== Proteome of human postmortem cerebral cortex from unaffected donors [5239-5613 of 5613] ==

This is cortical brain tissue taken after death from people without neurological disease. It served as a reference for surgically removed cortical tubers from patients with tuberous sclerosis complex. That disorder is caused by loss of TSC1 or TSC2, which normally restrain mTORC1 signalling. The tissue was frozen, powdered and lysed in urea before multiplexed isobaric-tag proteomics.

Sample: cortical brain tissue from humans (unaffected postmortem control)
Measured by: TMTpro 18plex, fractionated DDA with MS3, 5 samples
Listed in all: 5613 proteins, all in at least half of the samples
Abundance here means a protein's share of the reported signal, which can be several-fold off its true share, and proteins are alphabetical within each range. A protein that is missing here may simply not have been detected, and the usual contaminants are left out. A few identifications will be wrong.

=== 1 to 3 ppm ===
ACBD6 – Acyl-CoA-binding domain-containing protein 6
ADI1 – Acireductone dioxygenase
AFAP1L2 – Actin filament-associated protein 1-like 2
ARMC9 – LisH domain-containing protein ARMC9
ATG12 – Ubiquitin-like protein ATG12
BARGIN – Bargin
BET1 – BET1 homolog
BICD1 – Protein bicaudal D homolog 1
BICD2 – Protein bicaudal D homolog 2
BRINP2 – BMP/retinoic acid-inducible neural-specific protein 2
C6 – Complement component C6
CHAMP1 – Chromosome alignment-maintaining phosphoprotein 1
CNST – Consortin
CNTN5 – Contactin-5
COG3 – Conserved oligomeric Golgi complex subunit 3
DBNDD1 – Dysbindin domain-containing protein 1
DENND5B – DENN domain-containing protein 5B
DEPTOR – DEP domain-containing mTOR-interacting protein
DNAJC17 – DnaJ homolog subfamily C member 17
FRMD5 – FERM domain-containing protein 5
GGT1/GGT3P/GGT2P – Glutathione hydrolase 1 proenzyme
GIMAP8 – GTPase IMAP family member 8
GNAL – Guanine nucleotide-binding protein G(olf) subunit alpha
GTF2F1 – General transcription factor IIF subunit 1
GTF2F2 – General transcription factor IIF subunit 2
GTF3C5/LMOD3 – General transcription factor 3C polypeptide 5
H6PD – GDH/6PGL endoplasmic bifunctional protein
HAAO – 3-hydroxyanthranilate 3,4-dioxygenase
HERC2 – E3 ubiquitin-protein ligase HERC2
HSCB – Iron-sulfur cluster co-chaperone protein HscB
HVCN1 – Voltage-gated hydrogen channel 1
IGHV1-18/IGHV1-2/IGHV1-24 – Immunoglobulin heavy variable 1-18
KCNA4 – Potassium voltage-gated channel subfamily A member 4
KCNK1 – Potassium channel subfamily K member 1
LPCAT3 – Lysophospholipid acyltransferase 5
LRRC20 – Leucine-rich repeat-containing protein 20
LRRC4C – Leucine-rich repeat-containing protein 4C
MAP2K5 – Dual specificity mitogen-activated protein kinase kinase 5
MAPK14 – Mitogen-activated protein kinase 14
MAPKAPK3/TSSK3/PRKY/… – MAP kinase-activated protein kinase 3
MLLT11 – Protein AF1q
MPDU1 – Mannose-P-dolichol utilization defect 1 protein
MRPL28 – Large ribosomal subunit protein bL28m
MRPS18C – Small ribosomal subunit protein bS18m
MRPS21 – Small ribosomal subunit protein bS21m
MT2A/MT1G/MT1H/… – Metallothionein-2
MTUS2 – Microtubule-associated tumor suppressor candidate 2
NHEJ1 – Non-homologous end-joining factor 1
NPC1 – NPC intracellular cholesterol transporter 1
NRIP2 – Nuclear receptor-interacting protein 2
NUDT1 – Oxidized purine nucleoside triphosphate hydrolase
NUDT19 – Acyl-coenzyme A diphosphatase NUDT19
NXN – Nucleoredoxin
OSGEP – tRNA N6-adenosine threonylcarbamoyltransferase
PARP4 – Protein mono-ADP-ribosyltransferase PARP4
PCDHGC5/PCDHGB4/PCDHGB5/… – Protocadherin gamma-C5
PDCL – Phosducin-like protein
PDE4A – 3',5'-cyclic-AMP phosphodiesterase 4A
PHYKPL – 5-phosphohydroxy-L-lysine phospho-lyase
PLEK – Pleckstrin
POLR2E – DNA-directed RNA polymerases I, II, and III subunit RPABC1
PPIL4 – Peptidyl-prolyl cis-trans isomerase-like 4
PTDSS2 – Phosphatidylserine synthase 2
PTPRK – Receptor-type tyrosine-protein phosphatase kappa
RBM12B – RNA-binding protein 12B
RBM27 – RNA-binding protein 27
RIGI – Antiviral innate immune response receptor RIG-I
RIPK1 – Receptor-interacting serine/threonine-protein kinase 1
RNF214 – RING finger protein 214
RPRD1A – Regulation of nuclear pre-mRNA domain-containing protein 1A
SERAC1 – Protein SERAC1
SLC25A19 – Mitochondrial thiamine pyrophosphate carrier
SLC35F1 – Solute carrier family 35 member F1
SLITRK4 – SLIT and NTRK-like protein 4
SMARCB1 – SWI/SNF-related matrix-associated actin-dependent regulator of chromatin subfamily B member 1
SNRPE – Small nuclear ribonucleoprotein E
SPAG7 – Sperm-associated antigen 7
SPEG – Striated muscle preferentially expressed protein kinase
STING1 – Stimulator of interferon genes protein
TRAPPC14 – Trafficking protein particle complex subunit 14
TRHDE – Thyrotropin-releasing hormone-degrading ectoenzyme
TSPAN14 – Tetraspanin-14
TSPAN5 – Tetraspanin-5
UBTD1/UBTD2 – Ubiquitin domain-containing protein 1
VSTM2B – V-set and transmembrane domain-containing protein 2B
WASHC2C – WASH complex subunit 2C
WDR54 – WD repeat-containing protein 54
WDR81 – WD repeat-containing protein 81
WWC1 – Protein KIBRA
ZFYVE16 – Zinc finger FYVE domain-containing protein 16
ZFYVE9 – Zinc finger FYVE domain-containing protein 9

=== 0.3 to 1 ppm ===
ABCB9 – ABC-type oligopeptide transporter ABCB9
ABCC1 – Multidrug resistance-associated protein 1
ACADL – Long-chain specific acyl-CoA dehydrogenase, mitochondrial
ADCK1 – AarF domain-containing protein kinase 1
ADGRE5 – Adhesion G protein-coupled receptor E5
ADGRG1 – Adhesion G-protein coupled receptor G1
ADH6 – Alcohol dehydrogenase 6
AEBP1 – Adipocyte enhancer-binding protein 1
AKAP8 – A-kinase anchor protein 8
AKAP8L – A-kinase anchor protein 8-like
ALDH1A2 – Retinal dehydrogenase 2
ANKRD17 – Ankyrin repeat domain-containing protein 17
APC2 – Adenomatous polyposis coli protein 2
ARL4C – ADP-ribosylation factor-like protein 4C
ARMC2 – Armadillo repeat-containing protein 2
ARMCX1 – Armadillo repeat-containing X-linked protein 1
ATG2A – Autophagy-related protein 2 homolog A
ATP11B/ATP11C/ATP11A – Phospholipid-transporting ATPase IF
BAIAP3 – BAI1-associated protein 3
BBS4 – BBSome complex member BBS4
BCHE – Cholinesterase
BLTP3A – Bridge-like lipid transfer protein family member 3A
BNIP3 – BCL2/adenovirus E1B 19 kDa protein-interacting protein 3
C1orf43 – Protein C1orf43
C2orf72 – Uncharacterized protein C2orf72
CCDC32 – Coiled-coil domain-containing protein 32
CDH1 – Cadherin-1
CDK17 – Cyclin-dependent kinase 17
CDK5R2 – Cyclin-dependent kinase 5 activator 2
CEP112 – Centrosomal protein of 112 kDa
CFAP298 – Cilia- and flagella-associated protein 298
CGNL1 – Cingulin-like protein 1
CHI3L1 – Chitinase-3-like protein 1
CHML – Rab proteins geranylgeranyltransferase component A 2
CIB1 – Calcium and integrin-binding protein 1
CLCN4 – H(+)/Cl(-) exchange transporter 4
COPRS – Coordinator of PRMT5 and differentiation stimulator
CSAD – Cysteine sulfinic acid decarboxylase
CUL9 – Cullin-9
CYP7B1 – Cytochrome P450 7B1
DCC – Netrin receptor DCC
DDR1 – Epithelial discoidin domain-containing receptor 1
DEGS1 – Sphingolipid delta(4)-desaturase DES1
DERL1 – Derlin-1
DGCR6L/DGCR6 – Protein DGCR6L
DNAJC9 – DnaJ homolog subfamily C member 9
DOHH – Deoxyhypusine hydroxylase
DPF2 – Zinc finger protein ubi-d4
DPH2 – 2-(3-amino-3-carboxypropyl)histidine synthase subunit 2
DTNBP1 – Dysbindin
DVL3 – Segment polarity protein dishevelled homolog DVL-3
DYSF – Dysferlin
ECHDC3 – Enoyl-CoA hydratase domain-containing protein 3, mitochondrial
EDC3 – Enhancer of mRNA-decapping protein 3
EEPD1 – Endonuclease/exonuclease/phosphatase family domain-containing protein 1
ELOVL4 – Very long chain fatty acid elongase 4
ELP4 – Elongator complex protein 4
EMILIN2 – EMILIN-2
EML3 – Echinoderm microtubule-associated protein-like 3
ERBB4/ERBB2 – Receptor tyrosine-protein kinase erbB-4
F10 – Coagulation factor X
FBXL20 – F-box/LRR-repeat protein 20
FBXO4 – F-box only protein 4
FDFT1 – Squalene synthase
FGD4 – FYVE, RhoGEF and PH domain-containing protein 4
FHL3 – Four and a half LIM domains protein 3
FYCO1 – FYVE and coiled-coil domain-containing protein 1
GBP2 – Guanylate-binding protein 2
GCC2 – GRIP and coiled-coil domain-containing protein 2
GIGYF1 – GRB10-interacting GYF protein 1
GLA – Alpha-galactosidase A
GON7 – EKC/KEOPS complex subunit GON7
GOSR1 – Golgi SNAP receptor complex member 1
GPAA1 – GPI-anchor transamidase component GPAA1
GPKOW – G-patch domain and KOW motifs-containing protein
GPX3 – Glutathione peroxidase 3
GRIK2 – Glutamate receptor ionotropic, kainate 2
GTPBP3 – 5-taurinomethyluridine-[tRNA] synthase subunit GTPB3, mitochondrial
HIF1AN – Hypoxia-inducible factor 1-alpha inhibitor
HSPB6 – Heat shock protein beta-6
HYI – Putative hydroxypyruvate isomerase
IGHV3-72 – Immunoglobulin heavy variable 3-72
IGSF9B – Protein turtle homolog B
IK – Protein Red
IKBKB – Inhibitor of nuclear factor kappa-B kinase subunit beta
INPP5J – Phosphatidylinositol 4,5-bisphosphate 5-phosphatase A
IQGAP2 – Ras GTPase-activating-like protein IQGAP2
ITGB2 – Integrin beta-2
ITGB3 – Integrin beta-3
KCND2 – A-type voltage-gated potassium channel KCND2
KCNN3 – Small conductance calcium-activated potassium channel protein 3
LARP4 – La-related protein 4
LGI4 – Leucine-rich repeat LGI family member 4
LIMK1 – LIM domain kinase 1
LPIN2 – Phosphatidate phosphatase LPIN2
LRRC14 – Leucine-rich repeat-containing protein 14
MAGED4 – Melanoma-associated antigen D4
MAN2A2 – Alpha-mannosidase 2x
MAP4K2 – Mitogen-activated protein kinase kinase kinase kinase 2
MBNL2 – Muscleblind-like protein 2
MEGF8 – Multiple epidermal growth factor-like domains protein 8
MID1 – E3 ubiquitin-protein ligase Midline-1
MKLN1 – Muskelin
MMGT1 – ER membrane protein complex subunit 5
MOCS3 – Adenylyltransferase and sulfurtransferase MOCS3
MRM3 – rRNA methyltransferase 3, mitochondrial
MVB12A – Multivesicular body subunit 12A
MYO7A – Unconventional myosin-VIIa
NADK – NAD kinase
NCBP2 – Nuclear cap-binding protein subunit 2
NRIP3 – Nuclear receptor-interacting protein 3
NSMF – NMDA receptor synaptonuclear signaling and neuronal migration factor
NUP43 – Nucleoporin Nup43
NXF1 – Nuclear RNA export factor 1
OS9 – Protein OS-9
PCDHGC3 – Protocadherin gamma-C3
PDGFRB – Platelet-derived growth factor receptor beta
PDZD4 – PDZ domain-containing protein 4
PENK – Proenkephalin-A
PI4KB – Phosphatidylinositol 4-kinase beta
PIKFYVE – 1-phosphatidylinositol 3-phosphate 5-kinase
PKN1 – Serine/threonine-protein kinase N1
PLA2G4C – Cytosolic phospholipase A2 gamma
PLCB2 – 1-phosphatidylinositol 4,5-bisphosphate phosphodiesterase beta-2
PNMA6F – Paraneoplastic antigen Ma6F
POLR1C – DNA-directed RNA polymerases I and III subunit RPAC1
POLR3D – DNA-directed RNA polymerase III subunit RPC4
PTPRC – Receptor-type tyrosine-protein phosphatase C
RAB27A – Ras-related protein Rab-27A
RAB32 – Ras-related protein Rab-32
RAB40C – Ras-related protein Rab-40C
RABEPK – Rab9 effector protein with kelch motifs
RAD21 – Double-strand-break repair protein rad21 homolog
RALGPS1 – Ras-specific guanine nucleotide-releasing factor RalGPS1
RASA4/RASA4B – Ras GTPase-activating protein 4
RASIP1 – Ras-interacting protein 1
RASSF2 – Ras association domain-containing protein 2
RELL1 – RELT-like protein 1
RNF14 – E3 ubiquitin-protein ligase RNF14
RNF20 – E3 ubiquitin-protein ligase BRE1A
RPL7L1 – Ribosomal protein uL30-like
RTF1 – RNA polymerase-associated protein RTF1 homolog
SAMD14 – Sterile alpha motif domain-containing protein 14
SEC24D – Protein transport protein Sec24D
SGSM3 – Small G protein signaling modulator 3
SH2D3C – SH2 domain-containing protein 3C
SH3RF1 – E3 ubiquitin-protein ligase SH3RF1
SLC27A2 – Long-chain fatty acid transport protein 2
SLC9B2 – Sodium/hydrogen exchanger 9B2
SLITRK5 – SLIT and NTRK-like protein 5
SMG8 – Nonsense-mediated mRNA decay factor SMG8
SNAP47 – Synaptosomal-associated protein 47
SNX8 – Sorting nexin-8
SOBP – Sine oculis-binding protein homolog
SP100 – Nuclear autoantigen Sp-100
SPRYD3 – SPRY domain-containing protein 3
SSH2 – Protein phosphatase Slingshot homolog 2
SUPT5H – Transcription elongation factor SPT5
SUSD5 – Sushi domain-containing protein 5
SYNJ2 – Synaptojanin-2
TBC1D2B – TBC1 domain family member 2B
TBR1/EOMES – T-box brain protein 1
TEX264 – Testis-expressed protein 264
TLE3 – Transducin-like enhancer protein 3
TMEM275 – Transmembrane protein 275
TMF1 – TATA element modulatory factor
TOM1L1 – TOM1-like protein 1
TP53BP2 – Apoptosis-stimulating of p53 protein 2
TPCN1 – Two pore channel protein 1
TPRKB – EKC/KEOPS complex subunit TPRKB
TRIM29 – Tripartite motif-containing protein 29
TRIM56 – E3 ubiquitin-protein ligase TRIM56
TRIP11 – Thyroid receptor-interacting protein 11
TRMT1L – tRNA (guanine(27)-N(2))-dimethyltransferase
UBAP1 – Ubiquitin-associated protein 1
UBR2 – E3 ubiquitin-protein ligase UBR2
UMAD1 – UBAP1-MVB12-associated (UMA)-domain containing protein 1
UNG – Uracil-DNA glycosylase
USP19 – Ubiquitin carboxyl-terminal hydrolase 19
VANGL2 – Vang-like protein 2
VEZT – Vezatin
WDR18 – WD repeat-containing protein 18
WDR43 – WD repeat-containing protein 43
WRNIP1 – ATPase WRNIP1
WTAP – Pre-mRNA-splicing regulator WTAP
XKR4 – XK-related protein 4
ZC3H18 – Zinc finger CCCH domain-containing protein 18
ZCCHC17 – Zinc finger CCHC domain-containing protein 17
ZFAND1 – AN1-type zinc finger protein 1

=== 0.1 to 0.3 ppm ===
ABCB10 – ATP-binding cassette sub-family B member 10, mitochondrial
ABI3 – ABI gene family member 3
AKR7A3 – Aldo-keto reductase family 7 member A3
ANAPC5 – Anaphase-promoting complex subunit 5
ARHGAP25 – Rho GTPase-activating protein 25
ATRX – Transcriptional regulator ATRX
C4BPB – C4b-binding protein beta chain
CASP1/CARD16 – Caspase-1
CHCHD1 – Small ribosomal subunit protein mS37
COG2 – Conserved oligomeric Golgi complex subunit 2
CPSF3 – Cleavage and polyadenylation specificity factor subunit 3
CRTAP – Cartilage-associated protein
DDX24 – ATP-dependent RNA helicase DDX24
DENND5A – DENN domain-containing protein 5A
DEPDC5 – GATOR1 complex protein DEPDC5
ECE1 – Endothelin-converting enzyme 1
EXOSC7 – Exosome complex component RRP42
EXOSC8 – Exosome complex component RRP43
FASTKD5 – FAST kinase domain-containing protein 5, mitochondrial
HTD2 – Hydroxyacyl-thioester dehydratase type 2, mitochondrial
IDNK – Probable gluconokinase
IRS2 – Insulin receptor substrate 2
JPH1 – Junctophilin-1
KIF1B – Kinesin-like protein KIF1B
LRRN1 – Leucine-rich repeat neuronal protein 1
MAPK8IP1 – C-Jun-amino-terminal kinase-interacting protein 1
MINDY1 – Ubiquitin carboxyl-terminal hydrolase MINDY-1
MTTP – Microsomal triglyceride transfer protein large subunit
NHSL3 – NHS-like protein 3
NKRF – NF-kappa-B-repressing factor
NT5C3B – 7-methylguanosine phosphate-specific 5'-nucleotidase
NTAQ1 – Protein N-terminal glutamine amidohydrolase
NUP210 – Nuclear pore membrane glycoprotein 210
OTUD4 – OTU domain-containing protein 4
PAPOLA/PAPOLB – Poly(A) polymerase alpha
PDS5A – Sister chromatid cohesion protein PDS5 homolog A
PHAX – Phosphorylated adapter RNA export protein
PIEZO1 – Piezo-type mechanosensitive ion channel component 1
PSEN1 – Presenilin-1
PTAR1 – Protein prenyltransferase alpha subunit repeat-containing protein 1
PTK7 – Inactive tyrosine-protein kinase 7
PTPRR – Receptor-type tyrosine-protein phosphatase R
RAB37 – Ras-related protein Rab-37
REL – Proto-oncogene c-Rel
RGS14 – Regulator of G-protein signaling 14
RPRD2 – Regulation of nuclear pre-mRNA domain-containing protein 2
RTF2 – Replication termination factor 2
SAP30BP – SAP30-binding protein
SIDT1 – SID1 transmembrane family member 1
SLAIN2 – SLAIN motif-containing protein 2
SMARCA4 – SWI/SNF-related matrix-associated actin-dependent regulator of chromatin subfamily A member 4
SMNDC1 – Survival of motor neuron-related-splicing factor 30
STEAP2 – Metalloreductase STEAP2
TRAF3 – TNF receptor-associated factor 3
UBA7 – Ubiquitin-like modifier-activating enzyme 7
UNC5C – Netrin receptor UNC5C
ZMYM3 – Zinc finger MYM-type protein 3

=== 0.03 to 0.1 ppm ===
AADAT – Kynurenine/alpha-aminoadipate aminotransferase, mitochondrial
ANAPC7 – Anaphase-promoting complex subunit 7
C1orf21 – Uncharacterized protein C1orf21
CES2 – Cocaine esterase
COLEC12 – Collectin-12
CSMD2 – CUB and sushi domain-containing protein 2
ELAC2 – Zinc phosphodiesterase ELAC protein 2
FIP1L1 – Pre-mRNA 3'-end-processing factor FIP1
IRF2BPL – Probable E3 ubiquitin-protein ligase IRF2BPL
KLHL42 – Kelch-like protein 42
LARP7 – La-related protein 7
MTSS1 – Protein MTSS 1
NFKB1 – Nuclear factor NF-kappa-B p105 subunit
PEX1 – Peroxisomal ATPase PEX1
POLR2I – DNA-directed RNA polymerase II subunit RPB9
PPP1R3D – Protein phosphatase 1 regulatory subunit 3D
PPP1R8 – Nuclear inhibitor of protein phosphatase 1
SCFD2 – Sec1 family domain-containing protein 2
SEPSECS – O-phosphoseryl-tRNA(Sec) selenium transferase
SMAD3 – Mothers against decapentaplegic homolog 3
SPRY2 – Protein sprouty homolog 2
TARS2 – Threonine--tRNA ligase, mitochondrial
TMEM87A – Transmembrane protein 87A
UBR7 – Putative E3 ubiquitin-protein ligase UBR7
WLS – Protein wntless homolog

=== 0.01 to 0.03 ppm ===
BLTP2 – Bridge-like lipid transfer protein family member 2
DCAF11 – DDB1- and CUL4-associated factor 11
MACO1 – Macoilin
MORC3 – MORC family CW-type zinc finger protein 3
MRPS2 – Small ribosomal subunit protein uS2m
PDZRN3 – E3 ubiquitin-protein ligase PDZRN3
PRORP – Mitochondrial ribonuclease P catalytic subunit
RIC8B – Chaperone Ric-8B
SYTL4 – Synaptotagmin-like protein 4

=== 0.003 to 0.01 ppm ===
CCSER2 – Serine-rich coiled-coil domain-containing protein 2
CPT1B – Carnitine O-palmitoyltransferase 1, muscle isoform
MUSTN1 – Musculoskeletal embryonic nuclear protein 1
SYNE3 – Nesprin-3